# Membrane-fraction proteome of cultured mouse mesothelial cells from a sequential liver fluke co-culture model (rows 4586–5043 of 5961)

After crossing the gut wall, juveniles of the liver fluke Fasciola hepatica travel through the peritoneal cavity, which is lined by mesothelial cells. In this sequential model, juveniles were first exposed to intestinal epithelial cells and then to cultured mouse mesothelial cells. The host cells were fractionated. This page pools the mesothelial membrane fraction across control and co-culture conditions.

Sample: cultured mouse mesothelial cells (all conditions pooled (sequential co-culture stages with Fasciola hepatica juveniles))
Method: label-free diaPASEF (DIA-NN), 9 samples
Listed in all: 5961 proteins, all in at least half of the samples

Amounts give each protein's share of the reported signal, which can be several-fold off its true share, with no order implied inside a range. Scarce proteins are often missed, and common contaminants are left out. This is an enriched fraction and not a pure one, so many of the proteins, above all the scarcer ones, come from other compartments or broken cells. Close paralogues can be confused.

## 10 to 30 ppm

| gene name | protein |
| --- | --- |
| 5031439G07Rik | RIKEN cDNA 5031439G07 gene |
| Aasdhppt | L-aminoadipate-semialdehyde dehydrogenase-phosphopantetheinyl transferase |
| Abcc3 | ATP-binding cassette sub-family C member 3 |
| Abhd1 | Protein ABHD1 |
| Abhd17a | Alpha/beta hydrolase domain-containing protein 17A |
| Abhd2 | Monoacylglycerol lipase ABHD2 |
| Acap2 | Arf-GAP with coiled-coil, ANK repeat and PH domain-containing protein 2 |
| Acvr1 | Activin receptor type-1 |
| Ada | Adenosine deaminase |
| Adam23 | Disintegrin and metalloproteinase domain-containing protein 23 |
| Adck5 | Uncharacterized aarF domain-containing protein kinase 5 |
| Adnp2 | Activity-dependent neuroprotector homeobox protein 2 |
| Agap3 | Arf-GAP with GTPase, ANK repeat and PH domain-containing protein 3 |
| Akap12 | A-kinase anchor protein 12 |
| Alad | Delta-aminolevulinic acid dehydratase |
| Anapc7 | Anaphase-promoting complex subunit 7 |
| Ankib1 | Ankyrin repeat and IBR domain-containing protein 1 |
| Anks1a | Ankyrin repeat and SAM domain-containing protein 1A |
| Ankzf1 | tRNA endonuclease ANKZF1 |
| Ap3s1 | AP-3 complex subunit sigma-1 |
| Ap4b1 | AP-4 complex subunit beta-1 |
| Appl2 | DCC-interacting protein 13-beta |
| Arel1 | Apoptosis-resistant E3 ubiquitin protein ligase 1 |
| Arfgef1 | Brefeldin A-inhibited guanine nucleotide-exchange protein 1 |
| Arhgef6 | Rho guanine nucleotide exchange factor 6 |
| Arhgef7 | Rho guanine nucleotide exchange factor 7 |
| Arid5b | AT-rich interactive domain-containing protein 5B |
| Arpin | Arpin |
| Atg101 | Autophagy-related protein 101 |
| Atg13 | Autophagy-related protein 13 |
| Atl1 | Atlastin-1 |
| Atn1 | Atrophin-1 |
| Atp10d | Phospholipid-transporting ATPase VD |
| Baz1a | Bromodomain adjacent to zinc finger domain protein 1A |
| Bcl2l11 | Bcl-2-like protein 11 |
| Bclaf3 | BCLAF1 and THRAP3 family member 3 |
| Bco2 | Carotenoid-cleaving dioxygenase, mitochondrial |
| Bcr | Breakpoint cluster region protein |
| Becn1 | Beclin-1 |
| Bloc1s1 | Biogenesis of lysosome-related organelles complex 1 subunit 1 |
| Bltp2 | Bridge-like lipid transfer protein family member 2 |
| Blzf1 | Golgin-45 |
| Bmi1 | Polycomb complex protein BMI-1 |
| Bpgm | Bisphosphoglycerate mutase |
| Bptf | Bromodomain PHD finger transcription factor |
| Brpf1 | Peregrin |
| Brwd3 | Bromodomain and WD repeat-containing protein 3 |
| Btaf1 | B-TFIID TATA-box binding protein associated factor 1 |
| Cand2 | Cullin-associated NEDD8-dissociated protein 2 |
| Card19 | Caspase recruitment domain-containing protein 19 |
| Casp6 | Caspase-6 |
| Cc2d1a | Coiled-coil and C2 domain-containing protein 1A |
| Ccdc102a | Coiled-coil domain-containing protein 102A |
| Ccdc127 | Coiled-coil domain-containing protein 127 |
| Ccdc88a | Girdin |
| Ccn2 | CCN family member 2 |
| Ccndbp1 | Cyclin-D1-binding protein 1 |
| Cdc20 | Cell division cycle protein 20 homolog |
| Cdc26 | Anaphase-promoting complex subunit CDC26 |
| Cdc27 | Cell division cycle protein 27 homolog |
| Cdc45 | Cell division control protein 45 homolog |
| Cdk14 | Cyclin-dependent kinase 14 |
| Cdk17 | Cyclin-dependent kinase 17 |
| Cdk19 | Cyclin-dependent kinase 19 |
| Cdr2l | Cerebellar degeneration-related protein 2-like |
| Cercam | Inactive glycosyltransferase 25 family member 3 |
| Cert1 | Ceramide transfer protein |
| Chd2/Chd1 | Chromodomain-helicase-DNA-binding protein 2 |
| Chsy1 | Chondroitin sulfate synthase 1 |
| Ciao2b | Cytosolic iron-sulfur assembly component 2B |
| Cnep1r1 | Nuclear envelope phosphatase-regulatory subunit 1 |
| Col6a1 | Collagen alpha-1(VI) chain |
| Commd6 | COMM domain-containing protein 6 |
| Cops7b | COP9 signalosome complex subunit 7b |
| Coq10b | Coenzyme Q-binding protein COQ10 homolog B, mitochondrial |
| Cpne2 | Copine-2 |
| Crbn | Protein cereblon |
| Crim1 | Cysteine-rich motor neuron 1 protein |
| Csnk1g3 | Casein kinase I isoform gamma-3 |
| Ctnnal1 | Alpha-catulin |
| Cul7 | Cullin-7 |
| Cwf19l2 | CWF19-like protein 2 |
| Cyp2d22 | Cytochrome P450 |
| Cyp2u1 | Cytochrome P450 2U1 |
| Daam1 | Disheveled-associated activator of morphogenesis 1 |
| Dcaf11 | DDB1- and CUL4-associated factor 11 |
| Dck | Deoxycytidine kinase |
| Dctn5 | Dynactin subunit 5 |
| Dcun1d4 | DCN1-like protein 4 |
| Ddhd2 | Triacylglycerol hydrolase DDHD2 |
| Ddx59 | Probable ATP-dependent RNA helicase DDX59 |
| Depdc7 | DEP domain-containing protein 7 |
| Dhps | Deoxyhypusine synthase |
| Dhrs3 | Short-chain dehydrogenase/reductase 3 |
| Dhx34 | Probable ATP-dependent RNA helicase DHX34 |
| Dip2a | Disco-interacting protein 2 homolog A |
| Dip2b | Disco-interacting protein 2 homolog B |
| Dnajb4 | DnaJ homolog subfamily B member 4 |
| Dnajb9 | DnaJ homolog subfamily B member 9 |
| Dnajc14 | DnaJ homolog subfamily C member 14 |
| Dnajc21 | DnaJ homolog subfamily C member 21 |
| Dok1 | Docking protein 1 |
| Dolk | Dolichol kinase |
| Dph1 | 2-(3-amino-3-carboxypropyl)histidine synthase subunit 1 |
| Dpy19l3 | Protein C-mannosyl-transferase DPY19L3 |
| Dsn1 | Kinetochore-associated protein DSN1 homolog |
| Dynlt1 | Dynein light chain Tctex-type 1 |
| Edem1 | ER degradation-enhancing alpha-mannosidase-like protein 1 |
| Elf2 | ETS-related transcription factor Elf-2 |
| Enoph1 | Enolase-phosphatase E1 |
| Eps8 | Epidermal growth factor receptor kinase substrate 8 |
| Ercc2 | General transcription and DNA repair factor IIH helicase subunit XPD |
| Ess2 | Splicing factor ESS-2 homolog |
| Etv6 | Transcription factor ETV6 |
| Exoc6 | Exocyst complex component 6 |
| Exoc6b | Exocyst complex component 6B |
| Ext2 | Exostosin-2 |
| Extl3 | Exostosin-like 3 |
| Fahd2a | Oxaloacetate tautomerase Fahd2a, mitochondrial |
| Fam107b | Protein FAM107B |
| Fam120b | Constitutive coactivator of peroxisome proliferator-activated receptor gamma |
| Fcho2 | F-BAR domain only protein 2 |
| Fcsk | L-fucose kinase |
| Fem1b | Protein fem-1 homolog B |
| Fhl3 | Four and a half LIM domains protein 3 |
| Flad1 | FAD synthase |
| Fnbp1 | Formin-binding protein 1 |
| Fnbp1l | Formin-binding protein 1-like |
| Foxk2 | Forkhead box protein K2 |
| Frmd6 | FERM domain-containing protein 6 |
| Fut8 | Alpha-(1,6)-fucosyltransferase |
| Gab2 | GRB2-associated-binding protein 2 |
| Galnt10 | Polypeptide N-acetylgalactosaminyltransferase 10 |
| Galnt4 | Polypeptide N-acetylgalactosaminyltransferase 4 |
| Gch1 | GTP cyclohydrolase 1 |
| Gemin4 | Gem (Nuclear organelle) associated protein 4 |
| Gemin6 | Gem-associated protein 6 |
| Gemin8 | Gem-associated protein 8 |
| Gigyf1 | GRB10-interacting GYF protein 1 |
| Gins3 | DNA replication complex GINS protein PSF3 |
| Glmn | Glomulin |
| Golga4 | Golgin subfamily A member 4 |
| Gpr89 | Golgi pH regulator |
| Gramd2b | GRAM domain-containing protein 2B |
| Gripap1 | GRIP1-associated protein 1 |
| Gsk3a | Glycogen synthase kinase-3 alpha |
| Guk1 | Guanylate kinase |
| H2-D1 | H-2 class I histocompatibility antigen, D-B alpha chain |
| Hdhd2 | Haloacid dehalogenase-like hydrolase domain-containing protein 2 |
| Hgh1 | Protein HGH1 homolog |
| Hikeshi | Protein Hikeshi |
| Hip1r | Huntingtin-interacting protein 1-related protein |
| Homer1 | Homer protein homolog 1 |
| Htt | Huntingtin |
| Ikbkb | Inhibitor of nuclear factor kappa-B kinase subunit beta |
| Il11 | Interleukin-11 |
| Il6st | Interleukin-6 receptor subunit beta |
| Inpp5a | Inositol polyphosphate-5-phosphatase A |
| Ireb2 | Iron-responsive element-binding protein 2 |
| Isg20l2 | Interferon-stimulated 20 kDa exonuclease-like 2 |
| Itch | E3 ubiquitin-protein ligase Itchy |
| Jmjd8 | JmjC domain-containing protein 8 |
| Kansl1 | KAT8 regulatory NSL complex subunit 1 |
| Kat14 | Cysteine-rich protein 2-binding protein |
| Kat8 | Histone acetyltransferase KAT8 |
| Katna1 | Katanin p60 ATPase-containing subunit A1 |
| Kctd17 | Potassium channel tetramerisation domain containing 17 |
| Kctd3 | BTB/POZ domain-containing protein KCTD3 |
| Keap1 | Kelch-like ECH-associated protein 1 |
| Khdc4 | KH homology domain-containing protein 4 |
| Kif18b | Kinesin-like protein KIF18B |
| Kif22 | Kinesin-like protein KIF22 |
| Kif3a | Kinesin-like protein KIF3A |
| Kifbp | KIF-binding protein |
| Kmt2a | Histone-lysine N-methyltransferase 2A |
| Kmt2d | Histone-lysine N-methyltransferase 2D |
| Kti12 | Protein KTI12 homolog |
| Lgalsl | Galectin-related protein |
| Lmf1 | Lipase maturation factor 1 |
| Lrig1 | Leucine-rich repeats and immunoglobulin-like domains protein 1 |
| Ltbp1 | Latent-transforming growth factor beta-binding protein 1 |
| Ltn1 | E3 ubiquitin-protein ligase listerin |
| Ltv1 | Protein LTV1 homolog |
| Luzp1 | Leucine zipper protein 1 |
| Lysmd3 | LysM and putative peptidoglycan-binding domain-containing protein 3 |
| Map1a | Microtubule-associated protein 1A |
| Map2k2 | Dual specificity mitogen-activated protein kinase kinase 2 |
| Map2k4 | Dual specificity mitogen-activated protein kinase kinase 4 |
| Map3k4 | Mitogen-activated protein kinase kinase kinase 4 |
| Mapk10/Mapk8/Mapk9 | Mitogen-activated protein kinase 10 |
| Mapkapk2 | MAP kinase-activated protein kinase 2 |
| Marveld1 | MARVEL domain-containing protein 1 |
| Mat2b | Methionine adenosyltransferase 2 subunit beta |
| Mcee | Methylmalonyl-CoA epimerase, mitochondrial |
| Mcur1 | Mitochondrial calcium uniporter regulator 1 |
| Mdp1 | Magnesium-dependent phosphatase 1 |
| Med12 | Mediator of RNA polymerase II transcription subunit 12 |
| Med22 | Mediator of RNA polymerase II transcription subunit 22 |
| Med28 | Mediator of RNA polymerase II transcription subunit 28 |
| Med29 | Mediator of RNA polymerase II transcription subunit 29 |
| Met | Hepatocyte growth factor receptor |
| Mgrn1 | E3 ubiquitin-protein ligase MGRN1 |
| Mier1 | Mesoderm induction early response protein 1 |
| Mios | GATOR2 complex protein MIOS |
| Mrm2 | rRNA methyltransferase 2, mitochondrial |
| Mrpl52 | Large ribosomal subunit protein mL52 |
| Mtmr1 | Phosphatidylinositol-3-phosphate phosphatase MTMR1 |
| Mtmr14 | Phosphatidylinositol-3,5-bisphosphate 3-phosphatase MTMR14 |
| Mtr | Methionine synthase |
| Mtx3 | Metaxin |
| Mvb12b | Multivesicular body subunit 12B |
| Mycbp2 | E3 ubiquitin-protein ligase MYCBP2 |
| Myd88 | Myeloid differentiation primary response protein MyD88 |
| Myo19 | Unconventional myosin-XIX |
| Myo9b | Unconventional myosin-IXb |
| Naa30 | N-alpha-acetyltransferase 30 |
| Nbea | Neurobeachin |
| Nbr1 | Next to BRCA1 gene 1 protein |
| Ncapd3 | Condensin-2 complex subunit D3 |
| Ncdn | Neurochondrin |
| Nck1 | SH2/SH3 adapter protein Nck1 |
| Ncor1 | Nuclear receptor corepressor 1 |
| Ndel1 | Nuclear distribution protein nudE-like 1 |
| Ndufv3 | NADH:ubiquinone oxidoreductase core subunit V3 |
| Nek9 | Serine/threonine-protein kinase Nek9 |
| Nelfe | Negative elongation factor E |
| Neo1 | Neogenin |
| Nf2 | Merlin |
| Nfib | Nuclear factor 1 B-type |
| Nfic | Nuclear factor 1 C-type |
| Nfyb | Nuclear transcription factor Y subunit beta |
| Ninj1 | Ninjurin-1 |
| Nme6 | Nucleoside diphosphate kinase 6 |
| Nmt2 | Glycylpeptide N-tetradecanoyltransferase 2 |
| Nol12 | Nucleolar protein 12 |
| Nos3 | Nitric oxide synthase 3 |
| Nr1d1 | Nuclear receptor subfamily 1 group D member 1 |
| Nr2c1 | Nuclear receptor subfamily 2 group C member 1 |
| Nrbp1 | Nuclear receptor-binding protein |
| Nsl1 | Kinetochore-associated protein NSL1 homolog |
| Nub1 | NEDD8 ultimate buster 1 |
| Ocrl | Inositol polyphosphate 5-phosphatase OCRL |
| Ogdhl | 2-oxoglutarate dehydrogenase-like, mitochondrial |
| Orc1 | Origin recognition complex subunit 1 |
| Osgep | tRNA N6-adenosine threonylcarbamoyltransferase |
| Otud4 | OTU domain-containing protein 4 |
| Otud6b | Deubiquitinase OTUD6B |
| Otud7b/Otud7a | OTU domain-containing protein 7B |
| P33monox | Putative monooxygenase p33MONOX |
| Pacs1 | Phosphofurin acidic cluster sorting protein 1 |
| Pacsin3 | Protein kinase C and casein kinase II substrate protein 3 |
| Pak3/Pak2 | Serine/threonine-protein kinase PAK 3 |
| Pak4 | Serine/threonine-protein kinase PAK 4 |
| Pank4 | 4'-phosphopantetheine phosphatase |
| Patz1 | POZ (BTB) and AT hook-containing zinc finger 1 |
| Pawr | PRKC apoptosis WT1 regulator protein |
| Pcbp3 | Poly(rC)-binding protein 3 |
| Pcsk7 | Proprotein convertase subtilisin/kexin type 7 |
| Pdcd2 | Programmed cell death protein 2 |
| Pdk2 | [Pyruvate dehydrogenase (acetyl-transferring)] kinase isozyme 2, mitochondrial |
| Pdpk1 | 3-phosphoinositide-dependent protein kinase 1 |
| Peds1 | Plasmanylethanolamine desaturase 1 |
| Pex13 | Peroxisomal membrane protein PEX13 |
| Pex16 | Peroxisomal membrane protein PEX16 |
| Pex19 | Peroxisomal biogenesis factor 19 |
| Pex7 | Peroxisomal targeting signal 2 receptor |
| Pfdn4 | Prefoldin subunit 4 |
| Phf10 | PHD finger protein 10 |
| Pi4kb | Phosphatidylinositol 4-kinase beta |
| Piezo1 | Piezo-type mechanosensitive ion channel component 1 |
| Pigh | Phosphatidylinositol N-acetylglucosaminyltransferase subunit H |
| Pigm | GPI alpha-1,4-mannosyltransferase I, catalytic subunit |
| Pigp | Phosphatidylinositol N-acetylglucosaminyltransferase subunit P |
| Pkmyt1 | Membrane-associated tyrosine- and threonine-specific cdc2-inhibitory kinase |
| Pla2g6 | 85/88 kDa calcium-independent phospholipase A2 |
| Pld1 | Phospholipase D1 |
| Plekha1 | Pleckstrin homology domain-containing family A member 1 |
| Pnpla7 | Patatin-like phospholipase domain-containing protein 7 |
| Pole | DNA polymerase epsilon catalytic subunit A |
| Polr2f | DNA-directed RNA polymerases I, II, and III subunit RPABC2 |
| Polr3b | DNA-directed RNA polymerase III subunit RPC2 |
| Polr3d | DNA-directed RNA polymerase III subunit RPC4 |
| Pomt2 | Protein O-mannosyl-transferase 2 |
| Pon3 | Serum paraoxonase/lactonase 3 |
| Ppp1r13l | RelA-associated inhibitor |
| Ppp1r21 | Protein phosphatase 1 regulatory subunit 21 |
| Prcc | Papillary Renal Cell carcinoma (Translocation-associated) |
| Prdm2 | PR domain zinc finger protein 2 |
| Prkd1 | Serine/threonine-protein kinase D1 |
| Prkd2 | Serine/threonine-protein kinase D2 |
| Prrc2b | Protein PRRC2B |
| Prxl2c | Peroxiredoxin-like 2C |
| Psmb9 | Proteasome subunit beta type-9 |
| Psmg4 | Proteasome assembly chaperone 4 |
| Ptms | Parathymosin |
| Ptpdc1 | Protein tyrosine phosphatase domain-containing protein 1 |
| Ptpn12 | Tyrosine-protein phosphatase non-receptor type 12 |
| Ptprg | Receptor-type tyrosine-protein phosphatase gamma |
| Ptrh1 | Probable peptidyl-tRNA hydrolase |
| Pwwp3b | PWWP domain-containing DNA repair factor 3B |
| Pygl | Glycogen phosphorylase, liver form |
| Q9CRC3 | UPF0235 protein C15orf40 homolog |
| Qpctl | Glutaminyl-peptide cyclotransferase-like protein |
| Rab20 | Ras-related protein Rab-20 |
| Rab2b | Ras-related protein Rab-2B |
| Rabggtb | Geranylgeranyl transferase type-2 subunit beta |
| Rabl6 | Rab-like protein 6 |
| Rad21 | Double-strand-break repair protein rad21 homolog |
| Ralbp1 | RalA-binding protein 1 |
| Rasa1 | Ras GTPase-activating protein 1 |
| Rasa2 | Ras GTPase-activating protein 2 |
| Rasa3 | Ras GTPase-activating protein 3 |
| Rb1cc1 | RB1-inducible coiled-coil protein 1 |
| Retsat | All-trans-retinol 13,14-reductase |
| Rfx1 | MHC class II regulatory factor RFX1 |
| Rgs17 | Regulator of G-protein signaling 17 |
| Rhbdd1 | Rhomboid-related protein 4 |
| Ring1 | E3 ubiquitin-protein ligase RING1 |
| Rnf139 | E3 ubiquitin-protein ligase RNF139 |
| Rnf145 | RING finger protein 145 |
| Rnf40 | E3 ubiquitin-protein ligase BRE1B |
| Rnft1 | E3 ubiquitin-protein ligase RNFT1 |
| RO60 | RNA-binding protein Ro60 |
| Ror1 | Inactive tyrosine-protein kinase transmembrane receptor ROR1 |
| Rps6ka1 | Ribosomal protein S6 kinase alpha-1 |
| Rps6ka5 | Ribosomal protein S6 kinase alpha-5 |
| Rps6kb1 | Ribosomal protein S6 kinase beta-1 |
| Rrp8 | Ribosomal RNA-processing protein 8 |
| Rxylt1 | Ribitol-5-phosphate xylosyltransferase 1 |
| S100a11 | Protein S100-A11 |
| Samd4b | Protein Smaug homolog 2 |
| Sap30 | Histone deacetylase complex subunit SAP30 |
| Sap30bp | SAP30-binding protein |
| Sash1 | SAM and SH3 domain-containing protein 1 |
| Scaf4 | SR-related and CTD-associated factor 4 |
| Septin4 | Septin-4 |
| Serf2 | Small EDRK-rich factor 2 |
| Serpinb1a | Leukocyte elastase inhibitor A |
| Serpini1 | Neuroserpin |
| Setd2 | Histone-lysine N-methyltransferase SETD2 |
| Setdb1 | Histone-lysine N-methyltransferase SETDB1 |
| Sfmbt2 | Scm-like with four MBT domains protein 2 |
| Sgf29 | SAGA-associated factor 29 |
| Sh3bp1 | SH3 domain-binding protein 1 |
| Sh3kbp1 | SH3 domain-containing kinase-binding protein 1 |
| Shc1 | SHC-transforming protein 1 |
| Sipa1l3 | Signal-induced proliferation-associated 1-like protein 3 |
| Slc1a3 | Excitatory amino acid transporter 1 |
| Slc23a2 | Solute carrier family 23 member 2 |
| Slc25a26 | Mitochondrial S-adenosylmethionine carrier protein |
| Slc25a33 | Solute carrier family 25 member 33 |
| Slc25a42 | Mitochondrial coenzyme A transporter SLC25A42 |
| Slc2a13 | Proton myo-inositol cotransporter |
| Slc39a13 | Zinc transporter ZIP13 |
| Slc7a6 | Y+L amino acid transporter 2 |
| Smarca2 | SWI/SNF-related matrix-associated actin-dependent regulator of chromatin subfamily A member 2 |
| Smarcad1 | SWI/SNF-related matrix-associated actin-dependent regulator of chromatin subfamily A containing DEAD/H box 1 |
| Smn1 | Survival motor neuron protein |
| Sms | Spermine synthase |
| Snapin | SNARE-associated protein Snapin |
| Spast | Spastin |
| Spop | Speckle-type POZ protein |
| Spred1 | Sprouty-related, EVH1 domain-containing protein 1 |
| Srfbp1 | Serum response factor-binding protein 1 |
| Srpx | Sushi-repeat-containing protein SRPX |
| Ssna1 | Microtubule nucleation factor SSNA1 |
| Stag1 | Cohesin subunit SA-1 |
| Stat6 | Signal transducer and transcription activator 6 |
| Stx3 | Syntaxin-3 |
| Suz12 | Polycomb protein Suz12 |
| Synj1 | Synaptojanin-1 |
| Sys1 | Protein SYS1 homolog |
| Sytl4 | Synaptotagmin-like protein 4 |
| Taf10 | Transcription initiation factor TFIID subunit 10 |
| Taf4 | TATA-box binding protein associated factor 4 |
| Taf9 | Transcription initiation factor TFIID subunit 9 |
| Tafazzin | Tafazzin |
| Taok1 | Serine/threonine-protein kinase TAO1 |
| Taok2 | Serine/threonine-protein kinase TAO2 |
| Tbc1d1 | TBC1 domain family member 1 |
| Tbc1d13 | TBC1 domain family member 13 |
| Tbc1d8b | TBC1 domain family member 8B |
| Tbc1d9b | TBC1 domain family member 9B |
| Tbcel | Tubulin-specific chaperone cofactor E-like protein |
| Tbp | TATA-box-binding protein |
| TCAIM | T-cell activation inhibitor, mitochondrial |
| Tceanc2 | Transcription elongation factor A N-terminal and central domain-containing protein 2 |
| Tcp11l1 | T-complex protein 11-like protein 1 |
| Tdp2 | Tyrosyl-DNA phosphodiesterase 2 |
| Tdrd3 | Tudor domain-containing protein 3 |
| Terf2 | Telomeric repeat-binding factor 2 |
| Tgfbr3 | Transforming growth factor beta receptor type 3 |
| Tgm2 | Protein-glutamine gamma-glutamyltransferase 2 |
| Thada | tRNA (32-2'-O)-methyltransferase regulator THADA |
| Thumpd3 | tRNA (guanine(6)-N(2))-methyltransferase THUMP3 |
| Timp2 | Metalloproteinase inhibitor 2 |
| Tlk2/Tlk1 | Serine/threonine-protein kinase tousled-like 2 |
| Tmem115 | Transmembrane protein 115 |
| Tmem222 | Transmembrane protein 222 |
| Tmem38b | Trimeric intracellular cation channel type B |
| Tmem39b | Transmembrane protein 39B |
| Tns3 | Tensin-3 |
| Topbp1 | DNA topoisomerase 2-binding protein 1 |
| Tpst2 | Protein-tyrosine sulfotransferase 2 |
| Traf2 | TNF receptor-associated factor 2 |
| Trmu | Mitochondrial tRNA-specific 2-thiouridylase 1 |
| Trps1 | Zinc finger transcription factor Trps1 |
| Tspan4 | Tetraspanin-4 |
| Ttc5 | Tetratricopeptide repeat protein 5 |
| Tubgcp4 | Gamma-tubulin complex component 4 |
| Tulp3 | Tubby-related protein 3 |
| Tut1 | Speckle targeted PIP5K1A-regulated poly(A) polymerase |
| Tut4 | Terminal uridylyltransferase 4 |
| Twnk | Twinkle mtDNA helicase |
| Tyk2 | Non-receptor tyrosine-protein kinase TYK2 |
| Tyw1 | S-adenosyl-L-methionine-dependent tRNA 4-demethylwyosine synthase TYW1 |
| Uaca | Uveal autoantigen with coiled-coil domains and ankyrin repeats |
| Ube2v1 | Ubiquitin-conjugating enzyme E2 variant 1 |
| Ubl3 | Ubiquitin-like protein 3 |
| Ubl7 | Ubiquitin-like protein 7 |
| Ubr3 | E3 ubiquitin-protein ligase UBR3 |
| Ubr7 | Putative E3 ubiquitin-protein ligase UBR7 |
| Ubtd2 | Ubiquitin domain-containing protein 2 |
| Uckl1 | Uridine-cytidine kinase-like 1 |
| Uevld | Ubiquitin-conjugating enzyme E2 variant 3 |
| Uhrf1 | E3 ubiquitin-protein ligase UHRF1 |
| Ulk3 | Serine/threonine-protein kinase ULK3 |
| Urod | Uroporphyrinogen decarboxylase |
| Usp34 | Ubiquitin carboxyl-terminal hydrolase 34 |
| Usp36 | Ubiquitin carboxyl-terminal hydrolase 36 |
| Uvrag | UV radiation resistance-associated protein |
| Vamp5 | Vesicle-associated membrane protein 5 |
| Vps51 | Vacuolar protein sorting-associated protein 51 homolog |
| Vps8 | Vacuolar protein sorting-associated protein 8 homolog |
| Wdr44 | WD repeat-containing protein 44 |
| Wdr55 | WD repeat-containing protein 55 |
| Wdtc1 | WD and tetratricopeptide repeats protein 1 |
| Wipi1 | WD repeat domain phosphoinositide-interacting protein 1 |
| Wwp2 | NEDD4-like E3 ubiquitin-protein ligase WWP2 |
| Xdh | Xanthine dehydrogenase/oxidase |
| Ybx3 | Y-box-binding protein 3 |
| Yrdc | Threonylcarbamoyl-AMP synthase |
| Ythdf1 | YTH domain-containing family protein 1 |
| Ythdf2 | YTH domain-containing family protein 2 |
| Ythdf3 | YTH domain-containing family protein 3 |
| Yy1 | Transcriptional repressor protein YY1 |
| Zbtb33 | Transcriptional regulator Kaiso |
| Zbtb8os | Protein archease |
| Zc3h7a | Zinc finger CCCH type containing 7 A |
| Zc3h7b | Zinc finger CCCH type containing 7B |
| Zer1 | Protein zer-1 homolog |
| Zfand6 | AN1-type zinc finger protein 6 |
| Zfc3h1 | Zinc finger, C3H1-type containing |
| Zfp36l2 | mRNA decay activator protein ZFP36L2 |
| Znf106 | Zinc finger protein 106 |
| Znf462 | Zinc finger protein 462 |
| Zwilch | Protein zwilch homolog |
| Zyg11b | Protein zyg-11 homolog B |